HNF1A – Hepatocyte nuclear factor 1-alpha, Homo sapiens

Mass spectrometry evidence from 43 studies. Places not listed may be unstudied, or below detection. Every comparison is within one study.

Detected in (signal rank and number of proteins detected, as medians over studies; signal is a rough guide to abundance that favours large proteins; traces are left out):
- VL-17A cells; no. 2700 of 6100 (1 study)
- Caco-2 cells; no. 2900 of 6000 (4 studies, 2800 to 4200)
- Huh7 cells (Homo sapiens with MERS coronavirus); no. 3300 of 6900 (1 study)
- luminal progenitor cells; no. 3100 of 5800 (1 study)
- HepAD38 cells; no. 2900 of 4400 (1 study)
- HepG2 cells; no. 3900 of 8000 (10 studies, middle half 3500 to 4200)
- LS1034 cells; no. 3900 of 7900 (1 study)
- colon organoids; no. 3800 of 7500 (1 study)
- kidney tubulointerstitium; no. 3700 of 6800 (1 study)
- Huh7 cells; no. 4100 of 7900 (6 studies, 3200 to 5200)
- Huh7 cells (Homo sapiens with Severe acute respiratory syndrome coronavirus 2); no. 4100 of 7600 (1 study)
- Caco-2 cells (Homo sapiens with Severe acute respiratory syndrome coronavirus 2); no. 4200 of 7400 (1 study)
- SW1463 cells; no. 4500 of 8600 (1 study)
- jejunal enterocytes; no. 3800 of 6200 (1 study)
- Huh7 cells (Homo sapiens with SARS coronavirus); no. 3900 of 6500 (1 study)
- A549 cells; no. 4700 of 8000 (2 studies, 4000 to 5400)
- liver; no. 4400 of 7000 (3 studies, 3700 to 5200)
- jejunal mucosa; no. 4400 of 6400 (1 study)
- Calu-3 cells; no. 4700 of 7400 (1 study)
- Calu-3 cells (Homo sapiens with Severe acute respiratory syndrome coronavirus 2); no. 4700 of 7400 (1 study)
- KM12 cells; no. 4700 of 6700 (1 study)
- colon goblet cells; no. 4700 of 6800 (1 study)
- LS180 cells; no. 6000 of 11000 (1 study)
- SW620 cells; no. 4700 of 6800 (1 study)
- 293T cells; no. 5300 of 7600 (1 study)
- 293T cells (Homo sapiens with Severe acute respiratory syndrome coronavirus 2); no. 5300 of 7600 (1 study)

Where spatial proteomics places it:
- nucleus; NCI-H727 cells

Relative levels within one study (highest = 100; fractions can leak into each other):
- liver cancer cell lines 100, large intestine cancer cell lines 51, pancreas cancer cell lines 44, kidney cancer cell lines 41, down to breast cancer cell lines 18
- HuH-1 cells 100, Huh7 cells 100, HepG2 cells 96, HuH-6 cells 89, down to SNU-182 cells 3
- HuH-1 cells 100, Huh7 cells 100, HepG2 cells 96, Huh-6 cells 88, down to SNU-182 cells 3

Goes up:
- human 22Rv1 prostate cancer cells vs human RWPE-1 benign prostate epithelial cells; 22Rv1 prostate cancer cells vs benign RWPE-1 cells, both in MEM: quantified only in 22Rv1 (n=3)
- human HCC827 lung adenocarcinoma cells; gefitinib-resistant HCC827/GR vs parental HCC827: quantified only in GR resistant (n=3)
- human Ff-I01 iPSCs differentiated into hepatocyte-like cells in 2D culture; day 9 of differentiation vs day 0 iPSCs: 2.1x (n=3)
- human Ff-I01 iPSCs differentiated into hepatocyte-like cells in 2D culture; day 11 of differentiation vs day 0 iPSCs: 5.6x (n=3)
- human Ff-I01 iPSCs differentiated into hepatocyte-like cells in 2D culture; day 13 of differentiation vs day 0 iPSCs: 8.9x (n=3)
- human Ff-I01 iPSCs differentiated into hepatocyte-like cells in 2D culture; day 17 of differentiation vs day 0 iPSCs: 20x (n=2)
- human Ff-I01 iPSCs differentiated into hepatocyte-like cells in 2D culture; day 21 of differentiation vs day 0 iPSCs: 9.5x (n=3)
- liver tissue from patients with hepatocellular carcinoma; hepatocellular carcinoma tumor vs adjacent non-tumor tissue: 1.7x (n=124)
- human SW620 colorectal adenocarcinoma cells vs human SW480 colorectal adenocarcinoma cells; SW620 vs SW480 cells: 1.4x (n=3)

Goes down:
- human A549 lung carcinoma cells; cisplatin vs dimethylformamide vehicle: 1.8x (n=5)
- early-stage non-small cell lung cancer tumours; squamous cell carcinoma vs adenocarcinoma: 1.9x (n=32)

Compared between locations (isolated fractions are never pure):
- Homo sapiens; HepG2 cells vs PH5CH hepatocytes: 14x higher (n=3)